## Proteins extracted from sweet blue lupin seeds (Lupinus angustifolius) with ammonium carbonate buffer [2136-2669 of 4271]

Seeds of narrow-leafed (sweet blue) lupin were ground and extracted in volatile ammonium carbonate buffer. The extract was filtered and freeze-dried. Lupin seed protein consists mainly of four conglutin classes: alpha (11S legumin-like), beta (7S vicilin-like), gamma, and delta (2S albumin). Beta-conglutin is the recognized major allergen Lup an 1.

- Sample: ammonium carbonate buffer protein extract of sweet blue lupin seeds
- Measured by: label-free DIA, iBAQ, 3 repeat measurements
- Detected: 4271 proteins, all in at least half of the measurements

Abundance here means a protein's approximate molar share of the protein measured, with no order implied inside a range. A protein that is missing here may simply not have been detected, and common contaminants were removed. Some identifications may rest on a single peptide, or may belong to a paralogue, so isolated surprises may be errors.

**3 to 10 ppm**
Gene,Description
A0A1J7FMI5,Isopropylmalate dehydrogenase-like domain-containing protein
A0A1J7FN69,Ras-related protein RHN1
A0A1J7FPR9,NADH:ubiquinone oxidoreductase-like 20kDa subunit domain-containing protein
A0A1J7FYX9,RRM domain-containing protein
A0A1J7G2C9,MSP domain-containing protein
A0A1J7G2G4,Ras-related protein RABH1b
A0A1J7G3Y3,NAD-dependent epimerase/dehydratase domain-containing protein
A0A1J7G5M7,Acyl carrier protein
A0A1J7G813,Plasma membrane ATPase
A0A1J7GAK3,Translation machinery-associated protein 22
A0A1J7GK79,Plant bHLH transcription factor ACT-like domain-containing protein
A0A1J7GKQ7,16 kDa subunit of oxygen evolving system of photosystem II
A0A1J7GNS6,14-3-3 domain-containing protein
A0A1J7GP68,DFDF domain-containing protein
A0A1J7GPJ3,CCHC-type domain-containing protein
A0A1J7GQ89,ER membrane protein complex subunit 7 beta-sandwich domain-containing protein
A0A1J7GRF2,RRM domain-containing protein
A0A1J7GSZ3,Arf-GAP domain-containing protein
A0A1J7GUZ2,ribose-phosphate diphosphokinase
A0A1J7GWD0,acetyl-CoA carboxytransferase
A0A1J7GWF0,Methyltransferase
A0A1J7GXW9,Brix domain-containing protein
A0A1J7GZ25,33 kDa subunit of oxygen evolving system of photosystem II
A0A1J7H288,ACT domain-containing protein ACR
A0A1J7H427,VAMP-like protein YKT61
A0A1J7H686,Imidazoleglycerol-phosphate dehydratase
A0A1J7H9W4,carnosine N-methyltransferase
A0A1J7HJR6,RING-type domain-containing protein
A0A1J7HKM6,ORM1-like protein
A0A1J7HMM0,MPN domain-containing protein
A0A1J7HVT9,non-specific serine/threonine protein kinase
A0A1J7I5W8,UBA domain-containing protein
A0A1J7IBR4,Uncharacterized protein
A0A394D9J3,ZF-HD dimerization-type domain-containing protein
A0A394DB10,Glycolipid transfer protein domain-containing protein
A0A394DCL2,Large ribosomal subunit protein mL43
A0A394DEF8,Uncharacterized protein
A0A394DEG0,"6,7-dimethyl-8-ribityllumazine synthase"
A0A394DIK0,DnaJ protein ERDJ3B
A0A4P1QQH9,Ubiquitin-like domain-containing protein
A0A4P1QQW4,Ribosomal protein L15
A0A4P1QSP2,Uncharacterized protein
A0A4P1QW93,Uncharacterized protein
A0A4P1QWJ0,BOS complex subunit TMEM147
A0A4P1QWP1,Uncharacterized protein
A0A4P1QZ45,Acetyl-CoA carboxylase
A0A4P1R6U6,60S ribosomal protein L38
A0A4P1R7X7,peptide-methionine (S)-S-oxide reductase
A0A4P1R7Y6,dihydrolipoyllysine-residue succinyltransferase
A0A4P1RB73,Cytochrome c oxidase subunit 5C
IPGPOLAND_0000011,Prolyl endopeptidase
MOCS3,Adenylyltransferase and sulfurtransferase MOCS3
PSD2,Phosphatidylserine decarboxylase proenzyme 2
TanjilG_00005,Importin N-terminal domain-containing protein
TanjilG_00220,Seipin
TanjilG_00222,C2H2-type domain-containing protein
TanjilG_00310,AIG1-type G domain-containing protein
TanjilG_00354,Eukaryotic translation initiation factor isoform 4E
TanjilG_00390,5-oxoprolinase
TanjilG_00468,Uncharacterized protein
TanjilG_00471,Enoyl reductase (ER) domain-containing protein
TanjilG_00651,Acetyltransferase
TanjilG_00683,Uncharacterized protein
TanjilG_00690,Uncharacterized protein
TanjilG_00729,non-specific serine/threonine protein kinase
TanjilG_00786,Uncharacterized protein
TanjilG_00861,Thioredoxin reductase
TanjilG_00890,Clp R domain-containing protein
TanjilG_00937,Uncharacterized protein
TanjilG_01160,V-type proton ATPase subunit D
TanjilG_01201,MalT-like TPR region domain-containing protein
TanjilG_01275,ER membrane protein complex subunit 4
TanjilG_01282,Activator of Hsp90 ATPase AHSA1-like N-terminal domain-containing protein
TanjilG_01475,CBS domain-containing protein
TanjilG_01510,Uncharacterized protein
TanjilG_01756,Xanthoxin dehydrogenase
TanjilG_01895,PHD finger-like domain-containing protein 5B
TanjilG_02144,T-complex protein 1 subunit delta
TanjilG_02214,phosphoenolpyruvate carboxylase
TanjilG_02314,Clu domain-containing protein
TanjilG_02385,Ribosomal RNA-processing protein 40
TanjilG_02442,VWFA domain-containing protein
TanjilG_02618,HMA domain-containing protein
TanjilG_02659,TMEM205-like domain-containing protein
TanjilG_02689,RNA helicase
TanjilG_02744,AAA+ ATPase domain-containing protein
TanjilG_02937,"glucan endo-1,3-beta-D-glucosidase"
TanjilG_03106,Aconitate hydratase
TanjilG_03113,Dirigent protein
TanjilG_03131,Uncharacterized protein
TanjilG_03158,Nicalin
TanjilG_03203,Carboxypeptidase
TanjilG_03258,Proteasome endopeptidase complex
TanjilG_03360,peptidylprolyl isomerase
TanjilG_03389,phenylalanine--tRNA ligase
TanjilG_03414,Fructose-bisphosphate aldolase
TanjilG_03514,Serine aminopeptidase S33 domain-containing protein
TanjilG_03516,Histone-binding protein RBBP4-like N-terminal domain-containing protein
TanjilG_03818,Coatomer subunit zeta
TanjilG_03895,Glutathione reductase
TanjilG_03959,Exocyst complex component SEC5
TanjilG_03990,Acidic endochitinase
TanjilG_04053,Isocitrate dehydrogenase
TanjilG_04096,Inositol hexakisphosphate and diphosphoinositol-pentakisphosphate kinase
TanjilG_04129,Pescadillo homolog
TanjilG_04153,peptidylprolyl isomerase
TanjilG_04323,Multifunctional fusion protein
TanjilG_04502,dolichyl-diphosphooligosaccharide--protein glycotransferase
TanjilG_04616,eRF1 domain-containing protein
TanjilG_04648,Hcy-binding domain-containing protein
TanjilG_04736,RanBD1 domain-containing protein
TanjilG_04750,Poly A polymerase head domain-containing protein
TanjilG_04768,Ureidoglycolate hydrolase
TanjilG_04839,aminocyclopropanecarboxylate oxidase
TanjilG_04854,Importin N-terminal domain-containing protein
TanjilG_04907,Proliferating cell nuclear antigen
TanjilG_04917,Myb-like domain-containing protein
TanjilG_04927,Polyadenylate-binding protein 1-B-binding protein
TanjilG_04934,Methyltransferase type 11 domain-containing protein
TanjilG_05030,AMP-dependent synthetase/ligase domain-containing protein
TanjilG_05061,Exocyst subunit Exo70 family protein
TanjilG_05126,EF-hand domain-containing protein
TanjilG_05147,"3,4-dihydroxy-2-butanone kinase"
TanjilG_05164,Dihydrolipoamide acetyltransferase component of pyruvate dehydrogenase complex
TanjilG_05216,Uridine kinase
TanjilG_05309,Vesicle tethering protein Uso1/P115-like head domain-containing protein
TanjilG_05313,Cullin-4
TanjilG_05329,Peptidyl-prolyl cis-trans isomerase
TanjilG_05643,UDP-glucuronate 4-epimerase
TanjilG_05684,Uncharacterized protein
TanjilG_05699,30S ribosomal protein S6 alpha
TanjilG_05750,RRM domain-containing protein
TanjilG_05799,VDE lipocalin domain-containing protein
TanjilG_05819,pectinesterase
TanjilG_05849,mitogen-activated protein kinase kinase
TanjilG_05854,Coatomer subunit beta
TanjilG_05908,Phosphotransferase
TanjilG_06077,TatD related DNase
TanjilG_06121,H15 domain-containing protein
TanjilG_06171,Phosphoglycerate mutase-like protein 4
TanjilG_06235,THO1-MOS11 C-terminal domain-containing protein
TanjilG_06248,J domain-containing protein
TanjilG_06254,Uncharacterized protein
TanjilG_06313,Transferring glycosyl group transferase
TanjilG_06385,Proteasome subunit alpha type
TanjilG_06558,26S proteasome non-ATPase regulatory subunit 2 homolog
TanjilG_06569,E1 ubiquitin-activating enzyme
TanjilG_06660,NADH dehydrogenase [ubiquinone] 1 alpha subcomplex subunit 6
TanjilG_06661,Peptidyl-prolyl cis-trans isomerase
TanjilG_06804,adenylyl-sulfate reductase (glutathione)
TanjilG_06896,TBCC domain-containing protein 1
TanjilG_06968,SNU114 homolog
TanjilG_06986,Purple acid phosphatase
TanjilG_06996,Telomere-associated protein Rif1 N-terminal domain-containing protein
TanjilG_07115,KH type-2 domain-containing protein
TanjilG_07133,O-acyltransferase
TanjilG_07225,NEDD8-activating enzyme E1 regulatory subunit
TanjilG_07232,Dirigent protein
TanjilG_07373,RNA helicase
TanjilG_07441,Dihydrolipoyl dehydrogenase
TanjilG_07480,Germin-like protein
TanjilG_07487,Pectin acetylesterase
TanjilG_07508,RNA helicase
TanjilG_07659,UBC core domain-containing protein
TanjilG_07700,Eukaryotic translation initiation factor isoform 4E
TanjilG_07756,Cellulose synthase-like protein E1
TanjilG_07798,Phosphatase PP2A regulatory subunit A/Splicing factor 3B subunit 1-like HEAT repeat domain-containing protein
TanjilG_07842,Lariat debranching enzyme C-terminal domain-containing protein
TanjilG_07843,Rieske domain-containing protein
TanjilG_08099,Myeloid leukemia factor
TanjilG_08194,Proteasome subunit alpha type
TanjilG_08330,Signal recognition particle 9 kDa protein
TanjilG_08360,rRNA-processing protein EFG1
TanjilG_08481,BolA-like protein
TanjilG_08646,Uncharacterized protein
TanjilG_08688,CS domain-containing protein
TanjilG_08694,Clp ATPase C-terminal domain-containing protein
TanjilG_08879,U5 small nuclear ribonucleoprotein TSSC4
TanjilG_08936,DnaJ homolog subfamily C member 2-like
TanjilG_08937,MI domain-containing protein
TanjilG_08947,Importin N-terminal domain-containing protein
TanjilG_08977,Glycosyltransferase
TanjilG_08987,CD2 antigen cytoplasmic tail-binding protein 2
TanjilG_08992,Glycosyltransferase
TanjilG_08993,Uncharacterized protein
TanjilG_09079,Fe2OG dioxygenase domain-containing protein
TanjilG_09139,Protein BCCIP homolog
TanjilG_09191,AAA+ ATPase domain-containing protein
TanjilG_09213,DEK-C domain-containing protein
TanjilG_09275,14-3-3 domain-containing protein
TanjilG_09346,starch synthase
TanjilG_09347,Uncharacterized protein
TanjilG_09446,glycerol-1-phosphatase
TanjilG_09476,MPN domain-containing protein
TanjilG_09528,AP2/ERF domain-containing protein
TanjilG_09572,Uncharacterized protein
TanjilG_09934,Uncharacterized protein
TanjilG_10036,Cytochrome P450
TanjilG_10048,Peptidyl-prolyl cis-trans isomerase
TanjilG_10352,HMG box domain-containing protein
TanjilG_10451,Acyl-[acyl-carrier-protein] hydrolase
TanjilG_10560,MPN domain-containing protein
TanjilG_10605,Non-specific lipid-transfer protein
TanjilG_10877,RRM domain-containing protein
TanjilG_10895,NAD-dependent epimerase/dehydratase domain-containing protein
TanjilG_11268,Protein kinase domain-containing protein
TanjilG_11281,"4-hydroxy-3-methylbut-2-en-1-yl diphosphate synthase (ferredoxin), chloroplastic"
TanjilG_11299,"Enoyl-[acyl-carrier-protein] reductase, mitochondrial"
TanjilG_11341,Saposin B-type domain-containing protein
TanjilG_11467,"Ribosome-recycling factor, chloroplastic"
TanjilG_11513,NADH dehydrogenase [ubiquinone] 1 beta subcomplex subunit 7
TanjilG_11519,Transportin-1
TanjilG_11532,Protein CLP1 homolog
TanjilG_11574,DUF4110 domain-containing protein
TanjilG_11666,"alpha,alpha-trehalose-phosphate synthase (UDP-forming)"
TanjilG_11755,Uncharacterized protein
TanjilG_11844,DUF3700 domain-containing protein
TanjilG_12088,LysM domain-containing protein
TanjilG_12128,Protein kinase domain-containing protein
TanjilG_12179,Ribonuclease
TanjilG_12249,3-hydroxyisobutyryl-CoA hydrolase
TanjilG_12311,Uncharacterized protein
TanjilG_12318,HMG box domain-containing protein
TanjilG_12402,THO complex subunit 5B
TanjilG_12492,Uncharacterized protein
TanjilG_12521,Protein arginine N-methyltransferase
TanjilG_12625,NAD(P)H-hydrate epimerase
TanjilG_12688,GOLD domain-containing protein
TanjilG_12799,40S ribosomal protein S4
TanjilG_12877,Cytochrome c oxidase subunit 6b-1
TanjilG_12903,ACT domain-containing protein
TanjilG_12945,Uncharacterized protein
TanjilG_12958,L-ascorbate oxidase
TanjilG_12999,U2A'/phosphoprotein 32 family A C-terminal domain-containing protein
TanjilG_13034,PB1 domain-containing protein
TanjilG_13130,methylcrotonoyl-CoA carboxylase
TanjilG_13136,60S ribosomal protein L3
TanjilG_13272,phosphoserine phosphatase
TanjilG_13354,Fe2OG dioxygenase domain-containing protein
TanjilG_13418,Xyloglucan endotransglucosylase/hydrolase
TanjilG_13528,Uncharacterized protein
TanjilG_13606,Threonylcarbamoyl-AMP synthase
TanjilG_13671,BRO1 domain-containing protein
TanjilG_13674,Rad60/SUMO-like domain-containing protein
TanjilG_13737,"phosphoglucomutase (alpha-D-glucose-1,6-bisphosphate-dependent)"
TanjilG_13785,Annexin
TanjilG_13801,DOD-type homing endonuclease domain-containing protein
TanjilG_13876,Probable 6-phosphogluconolactonase
TanjilG_13953,"Protein TIC 22-like, chloroplastic"
TanjilG_14210,Uncharacterized protein
TanjilG_14377,cyclin-dependent kinase
TanjilG_14389,"Histidinol dehydrogenase, chloroplastic"
TanjilG_14505,Enoyl reductase (ER) domain-containing protein
TanjilG_14609,FHA domain-containing protein
TanjilG_14648,Dihydrolipoamide acetyltransferase component of pyruvate dehydrogenase complex
TanjilG_14836,Fe2OG dioxygenase domain-containing protein
TanjilG_14838,Inositol-1-monophosphatase
TanjilG_14878,CG-1 domain-containing protein
TanjilG_14934,B-like cyclin
TanjilG_15130,Peptidase A1 domain-containing protein
TanjilG_15239,Armadillo repeat-containing protein 6
TanjilG_15277,Translation initiation factor eIF2B subunit beta
TanjilG_15370,WHY domain class transcription factor
TanjilG_15640,J domain-containing protein
TanjilG_15672,Coatomer subunit zeta
TanjilG_15676,RNA helicase
TanjilG_15721,Uncharacterized protein
TanjilG_16007,mannitol dehydrogenase
TanjilG_16020,Small ribosomal subunit protein uS15 N-terminal domain-containing protein
TanjilG_16054,RRM domain-containing protein
TanjilG_16070,PCI domain-containing protein
TanjilG_16074,Secretory carrier-associated membrane protein
TanjilG_16088,Similar to histone-lysine N-methyltransferase ASHR2
TanjilG_16112,dolichyl-diphosphooligosaccharide--protein glycotransferase
TanjilG_16144,Ubiquitin-like domain-containing protein
TanjilG_16154,DUF7788 domain-containing protein
TanjilG_16164,Ribosomal protein L30 ferredoxin-like fold domain-containing protein
TanjilG_16336,K Homology domain-containing protein
TanjilG_16403,ER lumen protein retaining receptor
TanjilG_16416,Anamorsin homolog
TanjilG_16482,phosphoenolpyruvate carboxylase
TanjilG_16576,Pyrrolidone-carboxylate peptidase
TanjilG_16585,"alpha,alpha-trehalose-phosphate synthase (UDP-forming)"
TanjilG_16605,Dynamin-type G domain-containing protein
TanjilG_16646,Gamma-soluble NSF attachment protein
TanjilG_16736,Clathrin heavy chain
TanjilG_16745,HMA domain-containing protein
TanjilG_16762,Asparagine synthetase [glutamine-hydrolyzing]
TanjilG_17231,Alpha-L-arabinofuranosidase B arabinose-binding domain-containing protein
TanjilG_17361,Subtilisin-like protease
TanjilG_17402,ATP-dependent Clp protease proteolytic subunit
TanjilG_17404,Carboxypeptidase
TanjilG_17437,"Sulfite reductase [ferredoxin], chloroplastic"
TanjilG_17597,serine--tRNA ligase
TanjilG_17599,HIG1 domain-containing protein
TanjilG_17696,Iron-binding zinc finger CDGSH type domain-containing protein
TanjilG_17757,UDP-glucose:glycoprotein glucosyltransferase
TanjilG_17824,Thioredoxin domain-containing protein
TanjilG_17905,Uncharacterized protein
TanjilG_17916,small monomeric GTPase
TanjilG_18012,UBX domain-containing protein
TanjilG_18030,26S proteasome non-ATPase regulatory subunit 4 homolog
TanjilG_18032,Uncharacterized protein
TanjilG_18052,FG-GAP repeat-containing protein
TanjilG_18098,PsbP C-terminal domain-containing protein
TanjilG_18107,Leucine-rich repeat-containing N-terminal plant-type domain-containing protein
TanjilG_18127,Uncharacterized protein
TanjilG_18351,ATP synthase subunit beta
TanjilG_18362,"Phosphatidylinositol-3,4,5-trisphosphate 3-phosphatase"
TanjilG_18426,Aldehyde dehydrogenase domain-containing protein
TanjilG_18447,ribulose-phosphate 3-epimerase
TanjilG_18475,glycerophosphodiester phosphodiesterase
TanjilG_18639,Uncharacterized protein
TanjilG_18712,Transcription factor CBF/NF-Y/archaeal histone domain-containing protein
TanjilG_18778,Peptidyl-prolyl cis-trans isomerase
TanjilG_18799,Ubiquitin-like domain-containing protein
TanjilG_18962,ubiquitinyl hydrolase 1
TanjilG_19060,BP28 C-terminal domain-containing protein
TanjilG_19193,Urease accessory protein G
TanjilG_19239,Ras-related protein RABF1
TanjilG_19258,Macrophage migration inhibitory factor
TanjilG_19458,Uncharacterized protein
TanjilG_19494,Proteasome activator complex subunit 4 C-terminal domain-containing protein
TanjilG_19659,Uncharacterized protein
TanjilG_19690,Uncharacterized protein
TanjilG_19885,Uncharacterized protein
TanjilG_19997,Vacuolar protein sorting-associated protein 35
TanjilG_20054,SUI1 domain-containing protein
TanjilG_20144,C2 domain-containing protein
TanjilG_20167,"NADH dehydrogenase [ubiquinone] 1 alpha subcomplex subunit 5, mitochondrial"
TanjilG_20280,2'-phosphotransferase
TanjilG_20305,Small ribosomal subunit protein uS2c
TanjilG_20429,RNA helicase
TanjilG_20482,"1,4-alpha-glucan-branching enzyme 1, chloroplastic/amyloplastic"
TanjilG_20500,Methyltransferase
TanjilG_20515,Pyruvate kinase
TanjilG_20602,Glycoside hydrolase family 31 N-terminal domain-containing protein
TanjilG_20610,ATP-dependent Clp protease proteolytic subunit
TanjilG_20641,NAD(P)-binding domain-containing protein
TanjilG_20730,Signal recognition particle receptor subunit beta
TanjilG_20750,Bet v I/Major latex protein domain-containing protein
TanjilG_20762,Pyruvate dehydrogenase E1 component subunit alpha
TanjilG_20794,Beta-ureidopropionase
TanjilG_20801,methylmalonate-semialdehyde dehydrogenase (CoA acylating)
TanjilG_20960,Large ribosomal subunit protein uL11c
TanjilG_21045,NTF2-related export protein
TanjilG_21108,Remorin C-terminal domain-containing protein
TanjilG_21213,Phospholipase D
TanjilG_21240,Nicotinate phosphoribosyltransferase
TanjilG_21241,Caffeoyl-CoA O-methyltransferase
TanjilG_21251,Large ribosomal subunit protein bL17c
TanjilG_21322,phosphoribosylformylglycinamidine synthase
TanjilG_21422,type I protein arginine methyltransferase
TanjilG_21499,AB hydrolase-1 domain-containing protein
TanjilG_21524,Trafficking protein particle complex subunit 6B
TanjilG_21542,ER membrane protein complex subunit 2
TanjilG_21674,RING-type domain-containing protein
TanjilG_21826,Histone-binding protein RBBP4-like N-terminal domain-containing protein
TanjilG_21883,Serine hydroxymethyltransferase
TanjilG_22060,Aconitate hydratase
TanjilG_22092,HSF-type DNA-binding domain-containing protein
TanjilG_22142,Protein phosphatase methylesterase 1
TanjilG_22143,Cytochrome c domain-containing protein
TanjilG_22183,NADH:flavin oxidoreductase/NADH oxidase N-terminal domain-containing protein
TanjilG_22204,Alpha/beta hydrolase fold-3 domain-containing protein
TanjilG_22308,Phosphatase PP2A regulatory subunit A/Splicing factor 3B subunit 1-like HEAT repeat domain-containing protein
TanjilG_22310,EXPERA domain-containing protein
TanjilG_22403,Importin N-terminal domain-containing protein
TanjilG_22486,CAAX prenyl protease
TanjilG_22545,CP12 domain-containing protein
TanjilG_22546,"Probable glutamyl endopeptidase, chloroplastic"
TanjilG_22567,Protein transport protein SEC23
TanjilG_22656,Pectinesterase
TanjilG_22704,MORF/ORRM1/DAG-like MORF domain-containing protein
TanjilG_22740,uracil phosphoribosyltransferase
TanjilG_22795,UBC core domain-containing protein
TanjilG_22908,Small ribosomal subunit protein uS10c
TanjilG_22943,RNA helicase
TanjilG_22954,Low-density receptor-like protein
TanjilG_23008,THO complex subunit 1
TanjilG_23091,Zinc finger ZPR1-type domain-containing protein
TanjilG_23234,UBC core domain-containing protein
TanjilG_23243,Uncharacterized protein
TanjilG_23332,BAG domain-containing protein
TanjilG_23344,Sec16 Sec23-binding domain-containing protein
TanjilG_23375,NAD-dependent epimerase/dehydratase domain-containing protein
TanjilG_23407,ATP-dependent Clp protease proteolytic subunit
TanjilG_23532,PUM-HD domain-containing protein
TanjilG_23569,L-ascorbate peroxidase
TanjilG_23608,4-coumarate--CoA ligase
TanjilG_23661,Sec23/Sec24 trunk domain-containing protein
TanjilG_23712,cytochrome-b5 reductase
TanjilG_23719,Uncharacterized protein
TanjilG_23728,Glutaredoxin domain-containing protein
TanjilG_23748,Peptidase A1 domain-containing protein
TanjilG_23846,Uncharacterized protein
TanjilG_23906,VHS domain-containing protein
TanjilG_23912,RuvB-like helicase
TanjilG_24003,Uncharacterized protein
TanjilG_24193,PCI domain-containing protein
TanjilG_24196,Uncharacterized protein
TanjilG_24271,T-complex protein 1 subunit alpha
TanjilG_24277,YTH domain-containing family protein
TanjilG_24284,Guanosine nucleotide diphosphate dissociation inhibitor
TanjilG_24294,Transmembrane 9 superfamily member
TanjilG_24386,DNA/RNA-binding protein Alba-like domain-containing protein
TanjilG_24390,TOG domain-containing protein
TanjilG_24405,Clathrin light chain
TanjilG_24448,Uncharacterized protein
TanjilG_24528,GMP synthase [glutamine-hydrolyzing]
TanjilG_24533,Aminopeptidase N
TanjilG_24712,Uncharacterized protein
TanjilG_24820,"Phosphatidylinositol-3,4,5-trisphosphate 3-phosphatase"
TanjilG_24898,T-complex protein 1 subunit epsilon
TanjilG_24931,Subtilisin-like protease
TanjilG_25201,T-complex protein 1 subunit epsilon
TanjilG_25264,Hyaluronan/mRNA-binding protein domain-containing protein
TanjilG_25293,"Glutamate--tRNA ligase, chloroplastic/mitochondrial"
TanjilG_25303,Carboxypeptidase
TanjilG_25345,NADP-dependent oxidoreductase domain-containing protein
TanjilG_25376,HECT-type E3 ubiquitin transferase
TanjilG_25429,MINDY deubiquitinase domain-containing protein
TanjilG_25505,RRM domain-containing protein
TanjilG_25525,Fibronectin type III-like domain-containing protein
TanjilG_25585,threonine--tRNA ligase
TanjilG_25613,Tetratricopeptide repeat protein 38
TanjilG_25693,Serine/threonine-protein phosphatase
TanjilG_25760,NmrA-like domain-containing protein
TanjilG_25910,"NADH dehydrogenase [ubiquinone] iron-sulfur protein 4, mitochondrial"
TanjilG_25975,DUF7733 domain-containing protein
TanjilG_26069,Stress-response A/B barrel domain-containing protein
TanjilG_26091,RecA family profile 2 domain-containing protein
TanjilG_26337,Uncharacterized protein
TanjilG_26350,Plasma membrane ATPase
TanjilG_26419,Uncharacterized protein
TanjilG_26432,DEAD-box ATP-dependent RNA helicase 21
TanjilG_26519,Transmembrane 9 superfamily member
TanjilG_26572,Uncharacterized protein
TanjilG_26799,MPN domain-containing protein
TanjilG_26867,cysteine-S-conjugate beta-lyase
TanjilG_26881,Uncharacterized protein
TanjilG_26898,Thioredoxin domain-containing protein
TanjilG_26919,Uncharacterized protein
TanjilG_27075,Folate-biopterin transporter 7
TanjilG_27087,Tubulin beta chain
TanjilG_27106,Uncharacterized protein
TanjilG_27110,Peroxidase
TanjilG_27142,Enhancer of mRNA-decapping protein 4 WD40 repeat region domain-containing protein
TanjilG_27467,Elongation factor Tu
TanjilG_27530,Malate synthase
TanjilG_27661,Purple acid phosphatase
TanjilG_27763,EF-hand domain-containing protein
TanjilG_27927,Alpha/beta hydrolase fold-3 domain-containing protein
TanjilG_27947,CBS domain-containing protein
TanjilG_28004,Band 7 domain-containing protein
TanjilG_28053,Cytochrome c oxidase subunit 6a
TanjilG_28064,Glycine cleavage system H protein
TanjilG_28075,EndoU domain-containing protein
TanjilG_28271,Splicing factor 3A subunit 1
TanjilG_28438,GRAM domain-containing protein
TanjilG_28458,argininosuccinate lyase
TanjilG_28463,Uncharacterized protein
TanjilG_28607,Uncharacterized protein
TanjilG_28619,GST N-terminal domain-containing protein
TanjilG_28639,PsbP C-terminal domain-containing protein
TanjilG_28688,C2 NT-type domain-containing protein
TanjilG_28749,alpha-D-xyloside xylohydrolase
TanjilG_28769,Cytochrome P450
TanjilG_28791,Fe2OG dioxygenase domain-containing protein
TanjilG_28831,Methyltransferase domain-containing protein
TanjilG_28934,Eukaryotic translation initiation factor 3 subunit E
TanjilG_28965,Leucine carboxyl methyltransferase 1 homolog
TanjilG_29024,MSP domain-containing protein
TanjilG_29126,Importin subunit alpha
TanjilG_29133,dihydrolipoyl dehydrogenase
TanjilG_29185,SEC7 domain-containing protein
TanjilG_29193,CSN8/PSMD8/EIF3K domain-containing protein
TanjilG_29220,40S ribosomal protein S15
TanjilG_29259,Calcineurin-like phosphoesterase domain-containing protein
TanjilG_29275,ribose-5-phosphate isomerase
TanjilG_29321,Metallo-beta-lactamase domain-containing protein
TanjilG_29330,EGF-like domain-containing protein
TanjilG_29384,Beta-glucosidase
TanjilG_29490,Aquaporin
TanjilG_29523,Uroporphyrinogen decarboxylase
TanjilG_29539,Small ubiquitin-related modifier
TanjilG_29543,(S)-ureidoglycine aminohydrolase cupin domain-containing protein
TanjilG_29566,non-specific serine/threonine protein kinase
TanjilG_29577,Proteasome-associated protein ECM29 homolog
TanjilG_29584,RRM domain-containing protein
TanjilG_29803,Heme-binding protein 2-like
TanjilG_29815,Translocon Sec61/SecY plug domain-containing protein
TanjilG_29961,Auxin transport protein BIG
TanjilG_30050,Uncharacterized protein
TanjilG_30064,Uncharacterized protein
TanjilG_30564,Cytochrome P450
TanjilG_30655,Glycine cleavage system P protein
TanjilG_30694,TFIID subunit TAF5 NTD2 domain-containing protein
TanjilG_30902,"1,4-alpha-glucan-branching enzyme 1, chloroplastic/amyloplastic"
TanjilG_30967,T-complex protein 1 subunit gamma
TanjilG_31012,ornithine carbamoyltransferase
TanjilG_31107,Peptidase A1 domain-containing protein
TanjilG_31120,RNA polymerase Rpb1 domain-containing protein
TanjilG_31136,Complex III subunit 9
TanjilG_31165,protein-tyrosine-phosphatase
TanjilG_31228,V-type proton ATPase subunit G
TanjilG_31239,Eukaryotic translation initiation factor 3 subunit G
TanjilG_31426,Uncharacterized protein
TanjilG_31472,galactinol--sucrose galactosyltransferase
TanjilG_31556,26S proteasome non-ATPase regulatory subunit 1 homolog
TanjilG_31610,Peptidase M20 dimerisation domain-containing protein
TanjilG_31659,Nucleoporin autopeptidase
TanjilG_31681,ER membrane protein complex subunit 3
TanjilG_31700,phosphoribosylaminoimidazole carboxylase
TanjilG_31711,PITH domain-containing protein
TanjilG_31784,ADF-H domain-containing protein
TanjilG_31848,non-specific serine/threonine protein kinase
TanjilG_31865,Pectinesterase inhibitor domain-containing protein
TanjilG_31921,Uncharacterized protein
TanjilG_31933,4-alpha-glucanotransferase
TanjilG_32065,Dynamin-type G domain-containing protein
TanjilG_32078,NAB domain-containing protein
TanjilG_32148,RRM domain-containing protein
TanjilG_32442,sulfate adenylyltransferase
TanjilG_32575,E1 ubiquitin-activating enzyme
TanjilG_32657,Uncharacterized protein
TanjilG_32674,Pyruvate kinase
TanjilG_32695,5-formyltetrahydrofolate cyclo-ligase
TanjilG_32787,UDENN domain-containing protein
TanjilG_32838,D-3-phosphoglycerate dehydrogenase
TanjilG_32864,Acetyl-coenzyme A synthetase
TanjilG_32878,glutamate synthase (ferredoxin)
TanjilG_32937,Uncharacterized protein
TanjilG_32942,Beta-adaptin-like protein